# Small ribosomal subunit protein eS17 (Rps17), Rattus norvegicus

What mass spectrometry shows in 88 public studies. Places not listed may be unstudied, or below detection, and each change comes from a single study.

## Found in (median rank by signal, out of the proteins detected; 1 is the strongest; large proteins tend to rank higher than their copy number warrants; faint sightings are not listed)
  INS-1 cells — #190 of 5000 (1 study)
  RCS cells — #160 of 3400 (1 study)
  thymus — #180 of 3800 (1 study)
  heart primordium — #260 of 7200 (1 study)
  cultured neuronal cells — #260 of 6300 (1 study)
  submandibular gland — #240 of 4700 (1 study)
  primitive heart tube — #380 of 7100 (1 study)
  ovary — #240 of 2400 (1 study)
  INS-1 832/13 cells — #300 of 3200 (1 study)
  bone marrow mesenchymal stromal cells — #460 of 7300 (1 study)
  PC12 cells — #330 of 3600 (3 studies, 330 to 720)
  blood — #220 of 1400 (1 study)
  astrocytes — #280 of 2200 (2 studies, 270 to 290)
  atrial cardiomyocytes — #420 of 4400 (1 study)
  INS-1E cells — #530 of 6300 (2 studies, 250 to 820)
  cortical neurons — #470 of 4700 (1 study)
  spleen — #390 of 2600 (1 study)
  heart ventricle — #370 of 2100 (1 study)
  testis — #470 of 3000 (4 studies, 390 to 760)
  cardiomyocytes — #520 of 3500 (4 studies, 330 to 1500)
  periodontal ligament — #130 of 190 (1 study)
  liver — #520 of 3000 (12 studies, middle half 430 to 680)
  cardiac fibroblasts — #510 of 2800 (1 study)
  kidney — #610 of 4000 (6 studies, 460 to 1200)
  primary hepatocytes — #460 of 2200 (1 study)
  lung — #730 of 5100 (3 studies, 650 to 1100)
  NR8383 cells — #860 of 6000 (1 study)
  skeletal muscle — #580 of 2600 (2 studies, 530 to 630)
  C6 cells — #320 of 770 (1 study)
  kidney tubules — #920 of 5900 (1 study)
  left ventricle — #940 of 5400 (1 study)
  muscle — #520 of 1400 (1 study)
  glomerulus — #1100 of 6200 (1 study)
  heart left ventricle — #850 of 3300 (2 studies, 670 to 1000)
  biotube graft — #600 of 1600 (1 study)
  right ventricle — #840 of 3200 (2 studies, 560 to 1100)
  colon — #640 of 1800 (1 study)
  cardiomyocyte-neuron co-culture — #780 of 2500 (1 study)
  heart — #870 of 3100 (10 studies, middle half 710 to 1200)
  left atrium — #1200 of 5600 (1 study)
  plantaris muscle — #530 of 1100 (1 study)
  right atrium — #1200 of 5700 (1 study)
  spinal dorsal horn — #670 of 1700 (1 study)
  brain — #930 of 3200 (9 studies, middle half 810 to 1200)
  trigeminal ganglion — #1200 of 4800 (1 study)
  spinal cord — #1400 of 5500 (4 studies, 880 to 2000)
  neocortex — #1100 of 3300 (1 study)
  oligodendrocyte precursor cells — #1200 of 3400 (1 study)
  ependymal cells — #680 of 1100 (1 study)
  medial amygdala — #1400 of 4500 (1 study)
  frontal cortex — #1700 of 5800 (2 studies, 1100 to 2300)
  hippocampus — #1700 of 4600 (6 studies, 820 to 3000)
  lateral septum — #1600 of 3800 (1 study)
  cerebral cortex — #1900 of 3900 (1 study)

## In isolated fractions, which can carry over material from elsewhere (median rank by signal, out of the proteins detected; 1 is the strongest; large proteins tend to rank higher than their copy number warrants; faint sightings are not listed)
  INS-1E cells, nucleus — #220 of 9300 (1 study)
  INS-1E cells, membranes — #220 of 9300 (1 study)
  liver, microsomes — #420 of 5400 (1 study)
  spermatids, manchette — #270 of 1700 (1 study)
  brain, synaptic vesicles — #410 of 3200 (1 study)
  INS-1E cells, cytoplasm — #640 of 6800 (1 study)
  NR8383 cells, culture medium — #230 of 780 (1 study)
  right ventricle, mitochondria — #590 of 2500 (1 study)
  cultured neuronal cells, culture medium — #680 of 2900 (1 study)
  hippocampus, synaptoneurosomes — #870 of 3800 (1 study)

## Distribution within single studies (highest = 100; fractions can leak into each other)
  liver 100, spleen 85, kidney 47, skeletal muscle 45, down to brain 25
  liver 100, testis 68, kidney 60, brain 39
  fractions of INS-1E cells: nucleus 100, whole 44, membranes 43, cytoplasm 24

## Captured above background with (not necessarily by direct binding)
  RFP-Trap pull-downs from neonatal rat ventricular myocytes | PDE3A1-mCherry pull-down vs mCherry alone | 2.6× (n=3)

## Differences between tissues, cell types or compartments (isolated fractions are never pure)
  Rattus norvegicus | brain vs liver | 2.4× lower (n=3)
  Rattus norvegicus INS-1E cells | cytoplasm vs total lysate | 2.4× lower (n=3)
  Rattus norvegicus INS-1E cells | nucleus vs total lysate | 2× higher (n=3)
  Rattus norvegicus | kidney vs liver | 1.7× lower (n=3)
  Rattus norvegicus | liver vs brain | 3.7× higher (n=8, technical repeats)
  Rattus norvegicus | skeletal muscle vs liver, both fresh frozen | 3.1× lower (n=4)
  Rattus norvegicus | testis vs liver, both fresh frozen | 1.8× lower (n=4)